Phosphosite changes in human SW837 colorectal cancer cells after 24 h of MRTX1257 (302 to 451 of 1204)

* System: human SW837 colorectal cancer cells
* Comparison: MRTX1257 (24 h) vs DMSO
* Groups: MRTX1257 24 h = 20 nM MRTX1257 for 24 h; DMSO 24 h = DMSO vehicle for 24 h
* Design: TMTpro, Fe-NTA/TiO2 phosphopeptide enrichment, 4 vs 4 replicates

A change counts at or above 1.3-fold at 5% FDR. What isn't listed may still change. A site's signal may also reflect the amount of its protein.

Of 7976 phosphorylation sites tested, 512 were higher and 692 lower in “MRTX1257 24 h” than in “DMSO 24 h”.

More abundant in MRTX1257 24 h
* BCLAF1 S125 – Bcl-2-associated transcription factor 1 [Q9NYF8]  1.7-fold, 4/4 agree
* SYNPO S833 – Synaptopodin [Q8N3V7]  1.7-fold, 4/4 agree
* RPRD2 S928 – Regulation of nuclear pre-mRNA domain-containing protein 2 [Q5VT52]  1.7-fold, 4/4 agree
* ERBB3 S686 – Receptor tyrosine-protein kinase erbB-3 [P21860]  1.6-fold, 4/4 agree
* ADD3 S681 – Gamma-adducin [Q9UEY8]  1.6-fold, 4/4 agree
* AHNAK2 S281 – Protein AHNAK2 [Q8IVF2]  1.6-fold, 4/4 agree
* TJP1 S125 – Tight junction protein 1 [Q07157]  1.6-fold, 4/4 agree
* THRAP3 S406 – Thyroid hormone receptor-associated protein 3 [Q9Y2W1]  1.6-fold, 4/4 agree
* SCAF11 S832 – Protein SCAF11 [Q99590]  1.6-fold, 4/4 agree
* SRRM2 S1925 – Serine/arginine repetitive matrix protein 2 [Q9UQ35]  1.6-fold, 4/4 agree
* TJP3 S112 – Tight junction protein ZO-3 [O95049]  1.6-fold, 4/4 agree
* ZMYND8 S652 – MYND-type zinc finger-containing chromatin reader ZMYND8 [Q9ULU4]  1.6-fold, 4/4 agree
* GRAMD1B S274 – Protein Aster-B [Q3KR37]  1.6-fold, 4/4 agree
* UTP3 S365 – Something about silencing protein 10 [Q9NQZ2]  1.6-fold, 4/4 agree
* SEC16A S1229 – Protein transport protein Sec16A [O15027]  1.6-fold, 4/4 agree
* SRRM1 S452 – Serine/arginine repetitive matrix protein 1 [Q8IYB3]  1.6-fold, 4/4 agree
* THEMIS2 S567 – Protein THEMIS2 [Q5TEJ8]  1.6-fold, 4/4 agree
* SRRM2 S1937 – Serine/arginine repetitive matrix protein 2 [Q9UQ35]  1.6-fold, 4/4 agree
* SRRM1 S607 – Serine/arginine repetitive matrix protein 1 [Q8IYB3]  1.6-fold, 4/4 agree
* ULK1 S533 – Serine/threonine-protein kinase ULK1 [O75385]  1.6-fold, 4/4 agree
* TMPO T74 – Lamina-associated polypeptide 2, isoform alpha [P42166]  1.6-fold, 4/4 agree
* SRRM2 S954 – Serine/arginine repetitive matrix protein 2 [Q9UQ35]  1.6-fold, 4/4 agree
* PPHLN1 S140 – Periphilin-1 [Q8NEY8]  1.6-fold, 4/4 agree
* GRHL2 T211 – Grainyhead-like protein 2 homolog [Q6ISB3]  1.6-fold, 4/4 agree
* WAPL S221 – Wings apart-like protein homolog [Q7Z5K2]  1.6-fold, 4/4 agree
* LARP1 S517 – La-related protein 1 [Q6PKG0]  1.6-fold, 4/4 agree
* DENND4C S1183 – DENN domain-containing protein 4C [Q5VZ89]  1.6-fold, 4/4 agree
* ATF7IP2 S125 – Activating transcription factor 7-interacting protein 2 [Q5U623]  1.6-fold, 4/4 agree
* NOC2L S672 – Nucleolar complex protein 2 homolog [Q9Y3T9]  1.6-fold, 4/4 agree
* SAP30L S99 – Histone deacetylase complex subunit SAP30L [Q9HAJ7]  1.6-fold, 4/4 agree
* SPAG9 S730 – C-Jun-amino-terminal kinase-interacting protein 4 [O60271]  1.6-fold, 4/4 agree
* CGN S338 – Cingulin [Q9P2M7]  1.6-fold, 4/4 agree
* RNF113A S85 – E3 ubiquitin-protein ligase RNF113A [O15541]  1.6-fold, 4/4 agree
* MORC2 S777 – ATPase MORC2 [Q9Y6X9]  1.6-fold, 4/4 agree
* HIRIP3 S291 – HIRA-interacting protein 3 [Q9BW71]  1.6-fold, 4/4 agree
* OPTN S342 – Optineurin [Q96CV9]  1.6-fold, 4/4 agree
* TP53BP1 S1426 – TP53-binding protein 1 [Q12888]  1.6-fold, 4/4 agree
* ARHGEF37 S15 – Rho guanine nucleotide exchange factor 37 [A1IGU5]  1.6-fold, 4/4 agree
* DENND4C S968 – DENN domain-containing protein 4C [Q5VZ89]  1.6-fold, 4/4 agree
* TRA2B S37 – Transformer-2 protein homolog beta [P62995]  1.6-fold, 4/4 agree
* CARHSP1 S58 – Calcium-regulated heat-stable protein 1 [Q9Y2V2]  1.6-fold, 4/4 agree
* ACIN1 S657 – Apoptotic chromatin condensation inducer in the nucleus [Q9UKV3]  1.6-fold, 4/4 agree
* TJP3 S856 – Tight junction protein ZO-3 [O95049]  1.6-fold, 4/4 agree
* ZC3H13 S1264 – Zinc finger CCCH domain-containing protein 13 [Q5T200]  1.6-fold, 4/4 agree
* CDK13 S439 – Cyclin-dependent kinase 13 [Q14004]  1.6-fold, 4/4 agree
* SRRM1 S756 – Serine/arginine repetitive matrix protein 1 [Q8IYB3]  1.6-fold, 4/4 agree
* CRYBG2 S154 – Beta/gamma crystallin domain-containing protein 2 [Q8N1P7]  1.6-fold, 4/4 agree
* SAMHD1 T21 – Deoxynucleoside triphosphate triphosphohydrolase SAMHD1 [Q9Y3Z3]  1.6-fold, 4/4 agree
* SMPD3 S209 – Sphingomyelin phosphodiesterase 3 [Q9NY59]  1.6-fold, 4/4 agree
* TRA2B S99 – Transformer-2 protein homolog beta [P62995]  1.6-fold, 4/4 agree
* MISP3 S91 – Uncharacterized protein MISP3 [Q96FF7]  1.6-fold, 4/4 agree
* SRRM2 S455 – Serine/arginine repetitive matrix protein 2 [Q9UQ35]  1.6-fold, 4/4 agree
* TLE1 T319 – Transducin-like enhancer protein 1 [Q04724]  1.6-fold, 4/4 agree
* ACACA S1259 – Acetyl-CoA carboxylase 1 [Q13085]  1.6-fold, 4/4 agree
* MED1 T998 – Mediator of RNA polymerase II transcription subunit 1 [Q15648]  1.6-fold, 4/4 agree
* SRSF8 S273 – Serine/arginine-rich splicing factor 8 [Q9BRL6]  1.6-fold, 4/4 agree
* CLIC3 S49 – Chloride intracellular channel protein 3 [O95833]  1.6-fold, 4/4 agree
* EIF5B S135 – Eukaryotic translation initiation factor 5B [O60841]  1.6-fold, 4/4 agree
* TAB3 S672 – TGF-beta-activated kinase 1 and MAP3K7-binding protein 3 [Q8N5C8]  1.6-fold, 4/4 agree
* PLEKHG5 S903 – Pleckstrin homology domain-containing family G member 5 [O94827]  1.6-fold, 4/4 agree
* ATF2 S328 – Cyclic AMP-dependent transcription factor ATF-2 [P15336]  1.5-fold, 4/4 agree
* TJP3 S203 – Tight junction protein ZO-3 [O95049]  1.5-fold, 4/4 agree
* PHLDB1 S470 – Pleckstrin homology-like domain family B member 1 [Q86UU1]  1.5-fold, 4/4 agree
* METTL3 S50 – N(6)-adenosine-methyltransferase catalytic subunit METTL3 [Q86U44]  1.5-fold, 4/4 agree
* FKBP15 S1161 – FK506-binding protein 15 [Q5T1M5]  1.5-fold, 4/4 agree
* SYNPO S685 – Synaptopodin [Q8N3V7]  1.5-fold, 4/4 agree
* SRRM2 S2688 – Serine/arginine repetitive matrix protein 2 [Q9UQ35]  1.5-fold, 4/4 agree
* SRSF9 S204 – Serine/arginine-rich splicing factor 9 [Q13242]  1.5-fold, 4/4 agree
* RPRD2 S930 – Regulation of nuclear pre-mRNA domain-containing protein 2 [Q5VT52]  1.5-fold, 4/4 agree
* BUD13 S197 – BUD13 homolog [Q9BRD0]  1.5-fold, 4/4 agree
* RECQL5 S491 – ATP-dependent DNA helicase Q5 [O94762]  1.5-fold, 4/4 agree
* ACIN1 S655 – Apoptotic chromatin condensation inducer in the nucleus [Q9UKV3]  1.5-fold, 4/4 agree
* INAVA S605 – Innate immunity activator protein [Q3KP66]  1.5-fold, 4/4 agree
* CERT1 S126 – Ceramide transfer protein [Q9Y5P4]  1.5-fold, 4/4 agree
* DAB2IP S978 – Disabled homolog 2-interacting protein [Q5VWQ8]  1.5-fold, 4/4 agree

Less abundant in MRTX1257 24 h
* TASOR2 S1541 – Protein TASOR 2 [Q5VWN6]  1.7-fold, 4/4 agree
* CIPC S10 – CLOCK-interacting pacemaker [Q9C0C6]  1.7-fold, 4/4 agree
* DTL S679 – Denticleless protein homolog [Q9NZJ0]  1.7-fold, 4/4 agree
* OBI1 S210 – ORC ubiquitin ligase 1 [Q5W0B1]  1.7-fold, 4/4 agree
* NCL S67 – Nucleolin [P19338]  1.7-fold, 4/4 agree
* SYTL2 S154 – Synaptotagmin-like protein 2 [Q9HCH5]  1.7-fold, 4/4 agree
* ANKHD1 S1670 – Ankyrin repeat and KH domain-containing protein 1 [Q8IWZ3]  1.7-fold, 4/4 agree
* AMBRA1 S639 – Activating molecule in BECN1-regulated autophagy protein 1 [Q9C0C7]  1.7-fold, 4/4 agree
* INO80B S63 – INO80 complex subunit B [Q9C086]  1.7-fold, 4/4 agree
* SOX13 S386 – Transcription factor SOX-13 [Q9UN79]  1.7-fold, 4/4 agree
* SPDL1 S555 – Protein Spindly [Q96EA4]  1.7-fold, 4/4 agree
* DDX21 S89 – Nucleolar RNA helicase 2 [Q9NR30]  1.7-fold, 4/4 agree
* PCBP2 S173 – Poly(rC)-binding protein 2 [Q15366]  1.7-fold, 4/4 agree
* ARHGEF16 S492 – Rho guanine nucleotide exchange factor 16 [Q5VV41]  1.7-fold, 4/4 agree
* RSRC2 S105 – Arginine/serine-rich coiled-coil protein 2 [Q7L4I2]  1.7-fold, 4/4 agree
* ILRUN S215 – Protein ILRUN [Q9H6K1]  1.7-fold, 4/4 agree
* NOL8 S660 – Nucleolar protein 8 [Q76FK4]  1.6-fold, 4/4 agree
* TELO2 S688 – Telomere length regulation protein TEL2 homolog [Q9Y4R8]  1.6-fold, 4/4 agree
* IRS1 S1222 – Insulin receptor substrate 1 [P35568]  1.6-fold, 4/4 agree
* IRS1 S1078 – Insulin receptor substrate 1 [P35568]  1.6-fold, 4/4 agree
* CD2AP S234 – CD2-associated protein [Q9Y5K6]  1.6-fold, 4/4 agree
* AHCTF1 S1283 – Protein ELYS [Q8WYP5]  1.6-fold, 4/4 agree
* EIF4B S422 – Eukaryotic translation initiation factor 4B [P23588]  1.6-fold, 4/4 agree
* CIC S1186 – Protein capicua homolog [Q96RK0]  1.6-fold, 4/4 agree
* CLN6 S31 – Ceroid-lipofuscinosis neuronal protein 6 [Q9NWW5]  1.6-fold, 4/4 agree
* SHB Y246 – SH2 domain-containing adapter protein B [Q15464]  1.6-fold, 4/4 agree
* EIF4G1 S1147 – Eukaryotic translation initiation factor 4 gamma 1 [Q04637]  1.6-fold, 4/4 agree
* LARP1 S1056 – La-related protein 1 [Q6PKG0]  1.6-fold, 4/4 agree
* MSX1 S136 – Homeobox protein MSX-1 [P28360]  1.6-fold, 4/4 agree
* RSRC2 S104 – Arginine/serine-rich coiled-coil protein 2 [Q7L4I2]  1.6-fold, 4/4 agree
* GLYR1 S151 – Cytokine-like nuclear factor N-PAC [Q49A26]  1.6-fold, 4/4 agree
* EDC3 S161 – Enhancer of mRNA-decapping protein 3 [Q96F86]  1.6-fold, 4/4 agree
* RIF1 S1688 – Telomere-associated protein RIF1 [Q5UIP0]  1.6-fold, 4/4 agree
* ATXN2L S111 – Ataxin-2-like protein [Q8WWM7]  1.6-fold, 4/4 agree
* UFL1 S790 – E3 UFM1-protein ligase 1 [O94874]  1.6-fold, 4/4 agree
* SLBP S182 – Histone RNA hairpin-binding protein [Q14493]  1.6-fold, 4/4 agree
* REPS1 S709 – RalBP1-associated Eps domain-containing protein 1 [Q96D71]  1.6-fold, 4/4 agree
* TXLNA S515 – Alpha-taxilin [P40222]  1.6-fold, 4/4 agree
* SSRP1 S659 – FACT complex subunit SSRP1 [Q08945]  1.6-fold, 4/4 agree
* AMMECR1 S16 – Nuclear protein AMMECR1 [Q9Y4X0]  1.6-fold, 4/4 agree
* LARP1 T785 – La-related protein 1 [Q6PKG0]  1.6-fold, 4/4 agree
* CDC20 T70 – Cell division cycle protein 20 homolog [Q12834]  1.6-fold, 4/4 agree
* SHB S365 – SH2 domain-containing adapter protein B [Q15464]  1.6-fold, 4/4 agree
* USP36 T581 – Ubiquitin carboxyl-terminal hydrolase 36 [Q9P275]  1.6-fold, 4/4 agree
* KIAA1671 S1019 – Uncharacterized protein KIAA1671 [Q9BY89]  1.6-fold, 4/4 agree
* NUP153 S687 – Nuclear pore complex protein Nup153 [P49790]  1.6-fold, 4/4 agree
* EPHA2 S897 – Ephrin type-A receptor 2 [P29317]  1.6-fold, 4/4 agree
* PATL1 T194 – Protein PAT1 homolog 1 [Q86TB9]  1.6-fold, 4/4 agree
* ZNF574 T152 – Zinc finger protein 574 [Q6ZN55]  1.6-fold, 4/4 agree
* ORC2 T226 – Origin recognition complex subunit 2 [Q13416]  1.6-fold, 4/4 agree
* PES1 S578 – Pescadillo homolog [O00541]  1.6-fold, 4/4 agree
* CEP43 T170 – Centrosomal protein 43 [O95684]  1.6-fold, 4/4 agree
* NUFIP2 S629 – FMR1-interacting protein NUFIP2 [Q7Z417]  1.6-fold, 4/4 agree
* MGA S1208 – MAX gene-associated protein [Q8IWI9]  1.6-fold, 4/4 agree
* SH3PXD2A S547 – SH3 and PX domain-containing protein 2A [Q5TCZ1]  1.6-fold, 4/4 agree
* MCM3 S711 – DNA replication licensing factor MCM3 [P25205]  1.6-fold, 4/4 agree
* TTF1 S64 – Transcription termination factor 1 [Q15361]  1.6-fold, 4/4 agree
* DYNC1I2 S92 – Cytoplasmic dynein 1 intermediate chain 2 [Q13409]  1.6-fold, 4/4 agree
* MORC2 S725 – ATPase MORC2 [Q9Y6X9]  1.6-fold, 4/4 agree
* ARHGAP5 S1195 – Rho GTPase-activating protein 5 [Q13017]  1.6-fold, 4/4 agree
* AHNAK S5099 – Neuroblast differentiation-associated protein AHNAK [Q09666]  1.6-fold, 4/4 agree
* FASN T2204 – Fatty acid synthase [P49327]  1.6-fold, 4/4 agree
* TCOF1 T983 – Treacle protein [Q13428]  1.6-fold, 4/4 agree
* STK10 T952 – Serine/threonine-protein kinase 10 [O94804]  1.6-fold, 4/4 agree
* SOS1 S1167 – Son of sevenless homolog 1 [Q07889]  1.6-fold, 4/4 agree
* NCL T121 – Nucleolin [P19338]  1.6-fold, 4/4 agree
* ALG3 S11 – Dol-P-Man:Man(5)GlcNAc(2)-PP-Dol alpha-1,3-mannosyltransferase [Q92685]  1.6-fold, 4/4 agree
* RPS6 S240 – Small ribosomal subunit protein eS6 [P62753]  1.6-fold, 4/4 agree
* AKAP11 T981 – A-kinase anchor protein 11 [Q9UKA4]  1.6-fold, 4/4 agree
* YRDC S37 – Threonylcarbamoyl-AMP synthase [Q86U90]  1.6-fold, 4/4 agree
* WIZ S1134 – Protein Wiz [O95785]  1.6-fold, 4/4 agree
* ESF1 S153 – ESF1 homolog [Q9H501]  1.6-fold, 4/4 agree
* SSH1 S897 – Protein phosphatase Slingshot homolog 1 [Q8WYL5]  1.6-fold, 4/4 agree
* TANC2 S1476 – Protein TANC2 [Q9HCD6]  1.6-fold, 4/4 agree
* MCMBP T160 – Mini-chromosome maintenance complex-binding protein [Q9BTE3]  1.6-fold, 4/4 agree